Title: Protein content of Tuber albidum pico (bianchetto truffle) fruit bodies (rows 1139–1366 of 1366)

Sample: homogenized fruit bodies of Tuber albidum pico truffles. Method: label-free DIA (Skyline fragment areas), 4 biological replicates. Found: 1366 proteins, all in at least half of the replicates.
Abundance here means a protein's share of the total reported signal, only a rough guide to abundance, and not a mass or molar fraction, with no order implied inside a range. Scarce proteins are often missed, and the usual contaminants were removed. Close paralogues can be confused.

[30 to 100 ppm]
Enolase (C7212DRAFT_211922); Zincin (C7212DRAFT_213362); 40S ribosomal protein S6 (C7212DRAFT_213861); p53-like transcription factor (C7212DRAFT_232632); AA9 family lytic polysaccharide monooxygenase (C7212DRAFT_274524); HTH APSES-type domain-containing protein (C7212DRAFT_277039); Carbohydrate Esterase Family 4 protein (C7212DRAFT_280472); Isoleucine--tRNA ligase, cytoplasmic (C7212DRAFT_281454); Succinate--CoA ligase [ADP-forming] subunit alpha, mitochondrial (C7212DRAFT_281578); NADH-ubiquinone oxidoreductase 78 kDa subunit, mitochondrial (C7212DRAFT_282442); Zinc finger CHCC-type domain-containing protein (C7212DRAFT_287371); Sulfate permease (C7212DRAFT_288696); fumarate hydratase (C7212DRAFT_291525); Alpha-mannosidase (C7212DRAFT_293688); 26S proteasome regulatory subunit RPN1 (C7212DRAFT_295024); Calreticulin-domain-containing protein (C7212DRAFT_298633); Importin N-terminal domain-containing protein (C7212DRAFT_301517); Benzoquinone reductase (C7212DRAFT_304669); Creatinase/aminopeptidase (C7212DRAFT_313386); Rho GDP-dissociation inhibitor (C7212DRAFT_313708); TauD-domain-containing protein (C7212DRAFT_317558); HSP20-like chaperone (C7212DRAFT_319110); Uncharacterized protein (C7212DRAFT_320648); E2 ubiquitin-conjugating enzyme (C7212DRAFT_321403); Mitochondrial import inner membrane translocase subunit (C7212DRAFT_323615); Proteasome subunit beta (C7212DRAFT_324298); Pyruvate kinase (C7212DRAFT_325901); Band 7 domain-containing protein (C7212DRAFT_328811); Actin cortical patch SUR7/pH-response regulator pali (C7212DRAFT_328906); Mitochondrial fission process protein 1 (C7212DRAFT_328995).
Glucose-6-phosphate isomerase (C7212DRAFT_329003); Rab GDP dissociation inhibitor (C7212DRAFT_330217); Vacuolar serine protease (C7212DRAFT_330593); ATP-dependent molecular chaperone HSC82 (C7212DRAFT_334453); Histone chaperone domain-containing protein (C7212DRAFT_337107); Peptidyl-prolyl cis-trans isomerase (C7212DRAFT_337110); acetylornithine transaminase (C7212DRAFT_337565); Phosphomannomutase (C7212DRAFT_339004); L-galactonate dehydratase (C7212DRAFT_348207); Phosphoribosylglycinamide formyltransferase (C7212DRAFT_348258); Mitochondrial glyco protein (C7212DRAFT_350026); Elongation factor 1-beta (C7212DRAFT_351834); threonine synthase (C7212DRAFT_353452); Glutathione S-transferase omega-like 2 (C7212DRAFT_354608); ATP synthase subunit d, mitochondrial (C7212DRAFT_354841); D-lactate dehydratase (C7212DRAFT_354929); ARM repeat-containing protein (C7212DRAFT_356820); Diphosphomevalonate decarboxylase (C7212DRAFT_357223); Urease (C7212DRAFT_358620); Isocitrate lyase (C7212DRAFT_359392); Endoplasmic reticulum chaperone BiP (C7212DRAFT_360108); HAD-superfamily hydrolase (C7212DRAFT_361395); DNA 3'-5' helicase (C7212DRAFT_361778); Serine/threonine-protein phosphatase (C7212DRAFT_362269); Orc1-like AAA ATPase domain-containing protein (C7212DRAFT_362855); tyrosinase (C7212DRAFT_367230); Ubiquitin carboxyl-terminal hydrolase (GSTUAT00000049001); UBC core domain-containing protein (GSTUAT00000370001); D-lactate dehydratase (GSTUAT00000373001); uracil phosphoribosyltransferase (GSTUAT00000415001).
COP9 signalosome complex subunit 5 (GSTUAT00000417001); peptidylprolyl isomerase (GSTUAT00000541001); Uncharacterized protein (GSTUAT00000893001); Uncharacterized protein (GSTUAT00000900001); BAR domain-containing protein (GSTUAT00001141001); Glycosyl transferase family 3 domain-containing protein (GSTUAT00001166001); Uncharacterized protein (GSTUAT00001418001); Uncharacterized protein (GSTUAT00001470001); Thioredoxin domain-containing protein (GSTUAT00001581001); glutamate--tRNA ligase (GSTUAT00001724001); ATPase V1 complex subunit H C-terminal domain-containing protein (GSTUAT00001773001); Band 7 domain-containing protein (GSTUAT00001949001); SGTA homodimerisation domain-containing protein (GSTUAT00001969001); Uncharacterized protein (GSTUAT00001991001); Methyltransferase type 11 domain-containing protein (GSTUAT00002102001); L-serine ammonia-lyase (GSTUAT00002108001); WSC domain-containing protein (GSTUAT00002192001); Cytochrome c oxidase subunit 4, mitochondrial (GSTUAT00002358001); Tctex-1 family protein (GSTUAT00002388001); t-SNARE coiled-coil homology domain-containing protein (GSTUAT00002391001); Thioredoxin domain-containing protein (GSTUAT00002443001); Uncharacterized protein (GSTUAT00002830001); Cyanovirin-N domain-containing protein (GSTUAT00002855001); SSD domain-containing protein (GSTUAT00002923001); Glutaredoxin domain-containing protein (GSTUAT00003068001); 60S ribosomal protein L16 (GSTUAT00003091001); Carrier domain-containing protein (GSTUAT00003532001); Enoyl-CoA hydratase (GSTUAT00003633001); RmlD-like substrate binding domain-containing protein (GSTUAT00004110001); Succinate--CoA ligase [ADP-forming] subunit beta, mitochondrial (GSTUAT00004135001).
3-deoxy-7-phosphoheptulonate synthase (GSTUAT00004229001); Mitochondrial outer membrane protein porin (GSTUAT00004322001); C2H2-type domain-containing protein (GSTUAT00004330001); DFDF domain-containing protein (GSTUAT00004612001); Metal resistance protein YCF1 (GSTUAT00004975001); Mannose-1-phosphate guanyltransferase (GSTUAT00005370001); S-adenosyl-L-methionine-dependent methyltransferase (GSTUAT00005570001); Cytochrome c oxidase subunit 12, mitochondrial (GSTUAT00005635001); Formin binding protein (GSTUAT00005648001); Carnitine O-acetyltransferase, mitochondrial (GSTUAT00005660001); Uncharacterized protein (GSTUAT00005765001); GrpE protein homolog, mitochondrial (GSTUAT00006367001); SWIRM-domain-containing protein (GSTUAT00006797001); Autophagy-related protein 27 (GSTUAT00006979001); Actin-like ATPase domain-containing protein (GSTUAT00006988001); Mandelate racemase/muconate lactonizing enzyme C-terminal domain-containing protein (GSTUAT00007173001); Uncharacterized protein (GSTUAT00007244001); Glycogen [starch] synthase (GSTUAT00007469001); Phosphoribosylaminoimidazole carboxylase (GSTUAT00007470001); NADP-dependent oxidoreductase domain-containing protein (GSTUAT00007480001); GST N-terminal domain-containing protein (GSTUAT00007546001); CCHC-type domain-containing protein (GSTUAT00008003001); Aspartate aminotransferase (GSTUAT00008058001); DUF7871 domain-containing protein (GSTUAT00008137001); Valine--tRNA ligase, mitochondrial (GSTUAT00008272001); mitochondrial processing peptidase (GSTUAT00008317001); Actin-related protein 2/3 complex subunit (GSTUAT00008335001); Chitin-binding type-4 domain-containing protein (GSTUAT00008381001); HMG box domain-containing protein (GSTUAT00008648001); Mitochondrial presequence protease (GSTUAT00008859001).
NodB homology domain-containing protein (GSTUAT00008957001); Extracellular membrane protein CFEM domain-containing protein (GSTUAT00009141001); RNB domain-containing protein (GSTUAT00009215001); Heat shock protein 78 (GSTUAT00009324001); Phenylalanine--tRNA ligase beta subunit (GSTUM_00000015001); (Perigord truffle) hypothetical protein (GSTUM_00000499001); (Perigord truffle) hypothetical protein (GSTUM_00000734001); D-lactate dehydratase (GSTUM_00001215001); (Perigord truffle) hypothetical protein (GSTUM_00001651001); (Perigord truffle) hypothetical protein (GSTUM_00001719001); (Perigord truffle) hypothetical protein (GSTUM_00001924001); (Perigord truffle) hypothetical protein (GSTUM_00002459001); (Perigord truffle) hypothetical protein (GSTUM_00002556001); (Perigord truffle) hypothetical protein (GSTUM_00002612001); (Perigord truffle) hypothetical protein (GSTUM_00003308001); (Perigord truffle) hypothetical protein (GSTUM_00003332001); (Perigord truffle) hypothetical protein (GSTUM_00003770001); (Perigord truffle) hypothetical protein (GSTUM_00004007001); (Perigord truffle) hypothetical protein (GSTUM_00004058001); (Perigord truffle) hypothetical protein (GSTUM_00004355001); (Perigord truffle) hypothetical protein (GSTUM_00004707001); serine--tRNA ligase (GSTUM_00005319001); (Perigord truffle) hypothetical protein (GSTUM_00005997001); 1,4-alpha-glucan-branching enzyme (GSTUM_00006246001); Histone H3 (GSTUM_00006685001); NAD-specific glutamate dehydrogenase (GSTUM_00006745001); 1,3-beta-glucanosyltransferase (GSTUM_00007490001); Pyruvate dehydrogenase E1 component subunit beta (GSTUM_00007537001); (Perigord truffle) hypothetical protein (GSTUM_00007542001); (Perigord truffle) hypothetical protein (GSTUM_00007543001).
(Perigord truffle) hypothetical protein (GSTUM_00007651001); (Perigord truffle) hypothetical protein (GSTUM_00007691001); (Perigord truffle) hypothetical protein (GSTUM_00007777001); (Perigord truffle) hypothetical protein (GSTUM_00008041001); Probable Xaa-Pro aminopeptidase GSTUM_00008071001 (GSTUM_00008071001); glucan endo-1,3-beta-D-glucosidase (GSTUM_00008143001); (Perigord truffle) hypothetical protein (GSTUM_00008354001); (Perigord truffle) hypothetical protein (GSTUM_00008536001); Protein transport protein SEC31 (GSTUM_00008590001); S-adenosylmethionine synthase (GSTUM_00008874001); (Perigord truffle) hypothetical protein (GSTUM_00009080001); (Perigord truffle) hypothetical protein (GSTUM_00009312001); (Perigord truffle) hypothetical protein (GSTUM_00009464001); Peptidyl-prolyl cis-trans isomerase (GSTUM_00009594001); (Perigord truffle) hypothetical protein (GSTUM_00009788001); (Perigord truffle) hypothetical protein (GSTUM_00010090001); Sorting nexin MVP1 (GSTUM_00010171001); Coronin (GSTUM_00010251001); Phosphate transporter (GSTUM_00010398001); 40S ribosomal protein S3 (GSTUM_00010444001); (Perigord truffle) hypothetical protein (GSTUM_00010671001); Chorismate synthase (GSTUM_00010690001); (Perigord truffle) hypothetical protein (GSTUM_00011059001); (Perigord truffle) hypothetical protein (GSTUM_00011077001); (Perigord truffle) hypothetical protein (GSTUM_00011207001); (Perigord truffle) hypothetical protein (GSTUM_00011882001); (Perigord truffle) hypothetical protein (GSTUM_00012030001); 6-phosphogluconolactonase (GSTUM_00012117001); (Perigord truffle) hypothetical protein (GSTUM_00012191001); Tyrosine--tRNA ligase (GSTUM_00012225001).
Eukaryotic translation initiation factor 3 subunit E (INT6); GB1/RHD3-type G domain-containing protein (SEY1).

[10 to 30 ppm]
MIF4G domain-containing protein (C7212DRAFT_197570); 1,3-beta-glucanosyltransferase (C7212DRAFT_215820); Tctex-1 (C7212DRAFT_275071); S-adenosyl-L-methionine-dependent methyltransferase (C7212DRAFT_277865); YAG7-like dimerisation domain-containing protein (C7212DRAFT_282581); ATP synthase subunit alpha (C7212DRAFT_304320); Succinyl-CoA:3-ketoacid-coenzyme A transferase (C7212DRAFT_334885); Peptidyl-prolyl cis-trans isomerase (C7212DRAFT_336925); NTF2-domain-containing protein (C7212DRAFT_352732); Nicotinamide N-methyltransferase (C7212DRAFT_358812); Mitochondrial import inner membrane translocase subunit (GSTUAT00001824001).
Uncharacterized protein (GSTUAT00001849001); Uncharacterized protein (GSTUAT00001862001); FACT complex subunit (GSTUAT00002073001); CFEM domain-containing protein (GSTUAT00002146001); Adenosine kinase (GSTUAT00004443001); Gfo/Idh/MocA-like oxidoreductase N-terminal domain-containing protein (GSTUAT00006641001); 6,7-dimethyl-8-ribityllumazine synthase (GSTUM_00001408001); Dolichyl-phosphate-mannose--protein mannosyltransferase (GSTUM_00002470001); (Perigord truffle) hypothetical protein (GSTUM_00002739001); (Perigord truffle) hypothetical protein (GSTUM_00002999001); (Perigord truffle) hypothetical protein (GSTUM_00003371001).
(Perigord truffle) hypothetical protein (GSTUM_00004309001); (Perigord truffle) hypothetical protein (GSTUM_00005073001); (Perigord truffle) hypothetical protein (GSTUM_00005358001); (Perigord truffle) hypothetical protein (GSTUM_00005461001); (Perigord truffle) hypothetical protein (GSTUM_00006867001); homogentisate 1,2-dioxygenase (GSTUM_00006919001); DNA sliding clamp PCNA (GSTUM_00007106001); (Perigord truffle) hypothetical protein (GSTUM_00007732001); protein disulfide-isomerase (GSTUM_00007956001); (Perigord truffle) hypothetical protein (GSTUM_00008666001); (Perigord truffle) hypothetical protein (GSTUM_00008741001).
(Perigord truffle) hypothetical protein (GSTUM_00009853001); Endoplasmic reticulum chaperone BiP (GSTUM_00010477001); (Perigord truffle) hypothetical protein (GSTUM_00011590001); (Perigord truffle) hypothetical protein (GSTUM_00012008001); (Perigord truffle) hypothetical protein (GSTUM_00012038001).

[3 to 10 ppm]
SMP-30/Gluconolactonase/LRE-like region domain-containing protein (C7212DRAFT_286282); DNA replication licensing factor MCM3 (GSTUAT00005652001); (Perigord truffle) hypothetical protein (GSTUM_00000236001); (Perigord truffle) hypothetical protein (GSTUM_00001491001); (Perigord truffle) hypothetical protein (GSTUM_00002994001); (Perigord truffle) hypothetical protein (GSTUM_00004009001); (Perigord truffle) hypothetical protein (GSTUM_00007415001); (Perigord truffle) hypothetical protein (GSTUM_00011598001).